TGGT1_235540 putative eukaryotic initiation factor-2 beta, Toxoplasma gondii

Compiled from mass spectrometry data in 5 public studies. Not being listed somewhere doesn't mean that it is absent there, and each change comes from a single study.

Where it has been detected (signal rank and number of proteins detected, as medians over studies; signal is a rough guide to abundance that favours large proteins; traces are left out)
• tachyzoites  #370 of 4400 (3 studies, 280 to 390)
• cultured cells  #410 of 2600 (1 study)

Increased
• Toxoplasma gondii infection vs uninfected, in cultured human cells: quantified only in infected (n=6)